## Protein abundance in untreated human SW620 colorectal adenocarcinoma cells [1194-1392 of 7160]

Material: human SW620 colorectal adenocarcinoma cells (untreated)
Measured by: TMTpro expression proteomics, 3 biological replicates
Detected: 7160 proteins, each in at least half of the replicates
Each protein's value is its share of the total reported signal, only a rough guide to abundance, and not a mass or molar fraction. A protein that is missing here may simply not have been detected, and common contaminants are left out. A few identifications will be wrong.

MYO1B (Unconventional myosin-Ib) [O43795]: 0.015%; NIFK (MKI67 FHA domain-interacting nucleolar phosphoprotein) [Q9BYG3]: 0.015%; PGM1 (Phosphoglucomutase-1) [P36871]: 0.015%; RCC1 (Regulator of chromosome condensation) [P18754]: 0.015%; PCYT2 (Ethanolamine-phosphate cytidylyltransferase) [Q99447]: 0.015%; ZNF207 (BUB3-interacting and GLEBS motif-containing protein ZNF207) [O43670]: 0.015%; UBL5 (Ubiquitin-like protein 5) [Q9BZL1]: 0.015%; UBAP2 (Ubiquitin-associated protein 2) [Q5T6F2]: 0.015%; MYBBP1A (Myb-binding protein 1A) [Q9BQG0]: 0.015%; POLR2E (DNA-directed RNA polymerases I, II, and III subunit RPABC1) [P19388]: 0.015%; RBX1 (E3 ubiquitin-protein ligase RBX1) [P62877]: 0.015%; SKIC8 (Superkiller complex protein 8) [Q9GZS3]: 0.015%; LYPLA2 (Acyl-protein thioesterase 2) [O95372]: 0.015%; ROBO1 (Roundabout homolog 1) [Q9Y6N7]: 0.015%; DCTN1 (Dynactin subunit 1) [Q14203]: 0.015%; LSG1 (Large subunit GTPase 1 homolog) [Q9H089]: 0.015%; KHDRBS1 (KH domain-containing, RNA-binding, signal transduction-associated protein 1) [Q07666]: 0.015%; P4HA1 (Prolyl 4-hydroxylase subunit alpha-1) [P13674]: 0.015%; CD2AP (CD2-associated protein) [Q9Y5K6]: 0.015%.
RPL38 (Large ribosomal subunit protein eL38) [P63173]: 0.015%; NAPA (Alpha-soluble NSF attachment protein) [P54920]: 0.015%; NUP210 (Nuclear pore membrane glycoprotein 210) [Q8TEM1]: 0.015%; TNC (Tenascin) [P24821]: 0.015%; ADA (Adenosine deaminase) [P00813]: 0.015%; SGTA (Small glutamine-rich tetratricopeptide repeat-containing protein alpha) [O43765]: 0.015%; RBBP4 (Histone-binding protein RBBP4) [Q09028]: 0.015%; COPS6 (COP9 signalosome complex subunit 6) [Q7L5N1]: 0.015%; HMGN5 (High mobility group nucleosome-binding domain-containing protein 5) [P82970]: 0.015%; BAIAP2 (BAR/IMD domain-containing adapter protein 2) [Q9UQB8]: 0.015%; OTUB1 (Ubiquitin thioesterase OTUB1) [Q96FW1]: 0.015%; SEC13 (Protein SEC13 homolog) [P55735]: 0.015%; MRPL12 (Large ribosomal subunit protein bL12m) [P52815]: 0.015%; NOSIP (Nitric oxide synthase-interacting protein) [Q9Y314]: 0.015%; NUP205 (Nuclear pore complex protein Nup205) [Q92621]: 0.015%; NT5DC1 (5'-nucleotidase domain-containing protein 1) [Q5TFE4]: 0.015%; WNK1 (Serine/threonine-protein kinase WNK1) [Q9H4A3]: 0.015%; PACSIN2 (Protein kinase C and casein kinase substrate in neurons protein 2) [Q9UNF0]: 0.015%; RRS1 (Ribosome biogenesis regulatory protein homolog) [Q15050]: 0.015%.
ACOX1 (Peroxisomal acyl-coenzyme A oxidase 1) [Q15067]: 0.015%; U2SURP (U2 snRNP-associated SURP motif-containing protein) [O15042]: 0.014%; DNPH1 (5-hydroxymethyl-dUMP N-hydrolase) [O43598]: 0.014%; POLA1 (DNA polymerase alpha catalytic subunit) [P09884]: 0.014%; PPIH (Peptidyl-prolyl cis-trans isomerase H) [O43447]: 0.014%; TNKS1BP1 (182 kDa tankyrase-1-binding protein) [Q9C0C2]: 0.014%; SF3B5 (Splicing factor 3B subunit 5) [Q9BWJ5]: 0.014%; RBM10 (RNA-binding protein 10) [P98175]: 0.014%; CARHSP1 (Calcium-regulated heat-stable protein 1) [Q9Y2V2]: 0.014%; BPNT1 (3'(2'),5'-bisphosphate nucleotidase 1) [O95861]: 0.014%; HIP1 (Huntingtin-interacting protein 1) [O00291]: 0.014%; FXR1 (RNA-binding protein FXR1) [P51114]: 0.014%; RBM8A (RNA-binding protein 8A) [Q9Y5S9]: 0.014%; DHX38 (Pre-mRNA-splicing factor ATP-dependent RNA helicase PRP16) [Q92620]: 0.014%; FLII (Protein flightless-1 homolog) [Q13045]: 0.014%; CCDC124 (Coiled-coil domain-containing protein 124) [Q96CT7]: 0.014%; SNX1 (Sorting nexin-1) [Q13596]: 0.014%; NIBAN2 (Protein Niban 2) [Q96TA1]: 0.014%; VPS26A (Vacuolar protein sorting-associated protein 26A) [O75436]: 0.014%.
STAT1 (Signal transducer and activator of transcription 1-alpha/beta) [P42224]: 0.014%; RAB6A (Ras-related protein Rab-6A) [P20340]: 0.014%; PPP2R5D (Serine/threonine-protein phosphatase 2A 56 kDa regulatory subunit delta isoform) [Q14738]: 0.014%; HBS1L (HBS1-like protein) [Q9Y450]: 0.014%; BUD31 (Protein BUD31 homolog) [P41223]: 0.014%; CTSZ (Cathepsin Z) [Q9UBR2]: 0.014%; YTHDF2 (YTH domain-containing family protein 2) [Q9Y5A9]: 0.014%; ADRM1 (Proteasomal ubiquitin receptor ADRM1) [Q16186]: 0.014%; ACTG1 (Actin, cytoplasmic 2) [P63261]: 0.014%; LRBA (Lipopolysaccharide-responsive and beige-like anchor protein) [P50851]: 0.014%; RO60 (RNA-binding protein RO60) [P10155]: 0.014%; MBNL1 (Muscleblind-like protein 1) [Q9NR56]: 0.014%; ANP32E (Acidic leucine-rich nuclear phosphoprotein 32 family member E) [Q9BTT0]: 0.014%; MT-CO2 (Cytochrome c oxidase subunit 2) [P00403]: 0.014%; RABEP1 (Rab GTPase-binding effector protein 1) [Q15276]: 0.014%; NCEH1 (Neutral cholesterol ester hydrolase 1) [Q6PIU2]: 0.014%; AGK (Acylglycerol kinase, mitochondrial) [Q53H12]: 0.014%; FTSJ3 (pre-rRNA 2'-O-ribose RNA methyltransferase FTSJ3) [Q8IY81]: 0.014%; ASPH (Aspartyl/asparaginyl beta-hydroxylase) [Q12797]: 0.014%.
GPKOW (G-patch domain and KOW motifs-containing protein) [Q92917]: 0.014%; PIN1 (Peptidyl-prolyl cis-trans isomerase NIMA-interacting 1) [Q13526]: 0.014%; ISG15 (Ubiquitin-like protein ISG15) [P05161]: 0.014%; SNRPB2 (U2 small nuclear ribonucleoprotein B'') [P08579]: 0.014%; ZC3HAV1 (Zinc finger CCCH-type antiviral protein 1) [Q7Z2W4]: 0.014%; GRSF1 (G-rich sequence factor 1) [Q12849]: 0.014%; MME (Neprilysin) [P08473]: 0.014%; NUP153 (Nuclear pore complex protein Nup153) [P49790]: 0.014%; AP1G1 (AP-1 complex subunit gamma-1) [O43747]: 0.014%; GPD2 (Glycerol-3-phosphate dehydrogenase, mitochondrial) [P43304]: 0.014%; DLG1 (Disks large homolog 1) [Q12959]: 0.013%; NXF1 (Nuclear RNA export factor 1) [Q9UBU9]: 0.013%; DNAJC3 (DnaJ homolog subfamily C member 3) [Q13217]: 0.013%; GNPDA1 (Glucosamine-6-phosphate deaminase 1) [P46926]: 0.013%; HSDL2 (Hydroxysteroid dehydrogenase-like protein 2) [Q6YN16]: 0.013%; ARFIP1 (Arfaptin-1) [P53367]: 0.013%; ARL3 (ADP-ribosylation factor-like protein 3) [P36405]: 0.013%; NAA50 (N-alpha-acetyltransferase 50) [Q9GZZ1]: 0.013%; PPIE (Peptidyl-prolyl cis-trans isomerase E) [Q9UNP9]: 0.013%.
UMPS (Uridine 5'-monophosphate synthase) [P11172]: 0.013%; UCHL5 (Ubiquitin carboxyl-terminal hydrolase isozyme L5) [Q9Y5K5]: 0.013%; NIPSNAP1 (Protein NipSnap homolog 1) [Q9BPW8]: 0.013%; CTBP2 (C-terminal-binding protein 2) [P56545]: 0.013%; TACO1 (Translational activator of cytochrome c oxidase 1) [Q9BSH4]: 0.013%; UFC1 (Ubiquitin-fold modifier-conjugating enzyme 1) [Q9Y3C8]: 0.013%; YME1L1 (ATP-dependent zinc metalloprotease YME1L1) [Q96TA2]: 0.013%; KIF11 (Kinesin-like protein KIF11) [P52732]: 0.013%; ATXN2 (Ataxin-2) [Q99700]: 0.013%; TMT1B (Thiol S-methyltransferase TMT1B) [Q6UX53]: 0.013%; GDI1 (Rab GDP dissociation inhibitor alpha) [P31150]: 0.013%; PLAA (Phospholipase A-2-activating protein) [Q9Y263]: 0.013%; PRPSAP2 (Phosphoribosyl pyrophosphate synthase-associated protein 2) [O60256]: 0.013%; CSTF2T (Cleavage stimulation factor subunit 2 tau variant) [Q9H0L4]: 0.013%; PES1 (Pescadillo homolog) [O00541]: 0.013%; ARHGAP18 (Rho GTPase-activating protein 18) [Q8N392]: 0.013%; TBCB (Tubulin-folding cofactor B) [Q99426]: 0.013%; TLE3 (Transducin-like enhancer protein 3) [Q04726]: 0.013%; SF3A2 (Splicing factor 3A subunit 2) [Q15428]: 0.013%.
EPHA2 (Ephrin type-A receptor 2) [P29317]: 0.013%; SPATS2L (SPATS2-like protein) [Q9NUQ6]: 0.013%; SEPTIN11 (Septin-11) [Q9NVA2]: 0.013%; RRM2 (Ribonucleoside-diphosphate reductase subunit M2) [P31350]: 0.013%; HP1BP3 (Heterochromatin protein 1-binding protein 3) [Q5SSJ5]: 0.013%; ACOT9 (Acyl-coenzyme A thioesterase 9, mitochondrial) [Q9Y305]: 0.013%; LUC7L (Putative RNA-binding protein Luc7-like 1) [Q9NQ29]: 0.013%; PFDN4 (Prefoldin subunit 4) [Q9NQP4]: 0.013%; ERLIN1 (Erlin-1) [O75477]: 0.013%; BCCIP (BRCA2 and CDKN1A-interacting protein) [Q9P287]: 0.013%; EIF2B1 (Translation initiation factor eIF2B subunit alpha) [Q14232]: 0.013%; EMG1 (Ribosomal RNA small subunit methyltransferase NEP1) [Q92979]: 0.013%; CYRIB (CYFIP-related Rac1 interactor B) [Q9NUQ9]: 0.013%; TMEM109 (Voltage-gated monoatomic cation channel TMEM109) [Q9BVC6]: 0.013%; NIP7 (60S ribosome subunit biogenesis protein NIP7 homolog) [Q9Y221]: 0.013%; YKT6 (Synaptobrevin homolog YKT6) [O15498]: 0.013%; PSMD7 (26S proteasome non-ATPase regulatory subunit 7) [P51665]: 0.013%; GLUL (Glutamine synthetase) [P15104]: 0.013%; POLD2 (DNA polymerase delta subunit 2) [P49005]: 0.013%.
ZC3H18 (Zinc finger CCCH domain-containing protein 18) [Q86VM9]: 0.013%; NIT2 (Omega-amidase NIT2) [Q9NQR4]: 0.013%; MT2A (Metallothionein-2) [P02795]: 0.013%; REXO2 (Oligoribonuclease, mitochondrial) [Q9Y3B8]: 0.013%; IGF2BP2 (Insulin-like growth factor 2 mRNA-binding protein 2) [Q9Y6M1]: 0.013%; SPTA1 (Spectrin alpha chain, erythrocytic 1) [P02549]: 0.013%; SEC23IP (SEC23-interacting protein) [Q9Y6Y8]: 0.013%; TMX1 (Thioredoxin-related transmembrane protein 1) [Q9H3N1]: 0.013%; UBE2V1 (Ubiquitin-conjugating enzyme E2 variant 1) [Q13404]: 0.013%; LRRC47 (Leucine-rich repeat-containing protein 47) [Q8N1G4]: 0.013%; SNRPA1 (U2 small nuclear ribonucleoprotein A') [P09661]: 0.013%; GATAD2A (Transcriptional repressor p66-alpha) [Q86YP4]: 0.013%; ANP32B (Acidic leucine-rich nuclear phosphoprotein 32 family member B) [Q92688]: 0.013%; EXOSC8 (Exosome complex component RRP43) [Q96B26]: 0.013%; PRKAR2A (cAMP-dependent protein kinase type II-alpha regulatory subunit) [P13861]: 0.013%; XPNPEP1 (Xaa-Pro aminopeptidase 1) [Q9NQW7]: 0.013%; THOC3 (THO complex subunit 3) [Q96J01]: 0.013%; SH3GL1 (Endophilin-A2) [Q99961]: 0.013%; CYB5B (Cytochrome b5 type B) [O43169]: 0.013%.
SUCLA2 (Succinate--CoA ligase [ADP-forming] subunit beta, mitochondrial) [Q9P2R7]: 0.013%; DAZAP1 (DAZ-associated protein 1) [Q96EP5]: 0.013%; WDR77 (Methylosome protein WDR77) [Q9BQA1]: 0.013%; TIAL1 (Nucleolysin TIAR) [Q01085]: 0.013%; PTPN1 (Tyrosine-protein phosphatase non-receptor type 1) [P18031]: 0.013%; PPA2 (Inorganic pyrophosphatase 2, mitochondrial) [Q9H2U2]: 0.013%; SPR (Sepiapterin reductase) [P35270]: 0.013%; SRRM1 (Serine/arginine repetitive matrix protein 1) [Q8IYB3]: 0.013%; SNX3 (Sorting nexin-3) [O60493]: 0.013%; TUBA1C (Tubulin alpha-1C chain) [Q9BQE3]: 0.013%; GTF2F2 (General transcription factor IIF subunit 2) [P13984]: 0.013%; RBM4 (RNA-binding protein 4) [Q9BWF3]: 0.013%; GABARAPL2 (Gamma-aminobutyric acid receptor-associated protein-like 2) [P60520]: 0.013%; TP53 (Cellular tumor antigen p53) [P04637]: 0.012%; IK (Protein Red) [Q13123]: 0.012%; GNG5 (Guanine nucleotide-binding protein G(I)/G(S)/G(O) subunit gamma-5) [P63218]: 0.012%; PNO1 (RNA-binding protein PNO1) [Q9NRX1]: 0.012%; BRIX1 (Ribosome biogenesis protein BRX1 homolog) [Q8TDN6]: 0.012%; RNASEH2A (Ribonuclease H2 subunit A) [O75792]: 0.012%.
PTPN11 (Tyrosine-protein phosphatase non-receptor type 11) [Q06124]: 0.012%; HMGCL (Hydroxymethylglutaryl-CoA lyase, mitochondrial) [P35914]: 0.012%; EIF2AK2 (Interferon-induced, double-stranded RNA-activated protein kinase) [P19525]: 0.012%; NDUFA8 (NADH dehydrogenase [ubiquinone] 1 alpha subcomplex subunit 8) [P51970]: 0.012%; XPO7 (Exportin-7) [Q9UIA9]: 0.012%; NUCB2 (Nucleobindin-2) [P80303]: 0.012%; SLC25A4 (ADP/ATP translocase 1) [P12235]: 0.012%; TIPRL (TIP41-like protein) [O75663]: 0.012%; RNF20 (E3 ubiquitin-protein ligase BRE1A) [Q5VTR2]: 0.012%; SMARCC1 (SWI/SNF complex subunit SMARCC1) [Q92922]: 0.012%; TNPO3 (Transportin-3) [Q9Y5L0]: 0.012%; ATP5F1E (ATP synthase F(1) complex subunit epsilon, mitochondrial) [P56381]: 0.012%; SLC16A1 (Monocarboxylate transporter 1) [P53985]: 0.012%; RANBP3 (Ran-binding protein 3) [Q9H6Z4]: 0.012%; RPL36A (Large ribosomal subunit protein eL42) [P83881]: 0.012%; PFDN1 (Prefoldin subunit 1) [O60925]: 0.012%; CLIC4 (Chloride intracellular channel protein 4) [Q9Y696]: 0.012%; UPF3B (Regulator of nonsense transcripts 3B) [Q9BZI7]: 0.012%; PSMB6 (Proteasome subunit beta type-6) [P28072]: 0.012%.
NKRF (NF-kappa-B-repressing factor) [O15226]: 0.012%; RBM28 (RNA-binding protein 28) [Q9NW13]: 0.012%; RAP1B (Ras-related protein Rap-1b) [P61224]: 0.012%; CZIB (CXXC motif containing zinc binding protein) [Q9NWV4]: 0.012%; UHRF1 (E3 ubiquitin-protein ligase UHRF1) [Q96T88]: 0.012%; POF1B (Protein POF1B) [Q8WVV4]: 0.012%; PSMB4 (Proteasome subunit beta type-4) [P28070]: 0.012%; DTD1 (D-aminoacyl-tRNA deacylase 1) [Q8TEA8]: 0.012%; PYM1 (Partner of Y14 and mago) [Q9BRP8]: 0.012%.